TG 16:0_18:1_8:0

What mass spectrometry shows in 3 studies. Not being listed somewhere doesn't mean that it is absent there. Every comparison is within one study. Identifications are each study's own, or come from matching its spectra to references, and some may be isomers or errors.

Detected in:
- blood plasma (Homo sapiens)  1 study
- inguinal adipose tissue (Mus musculus)  1 study
- perigonadal adipose tissue (Mus musculus)  1 study
- liver (Mus musculus)  1 study
- liver tumor (Mus musculus)  1 study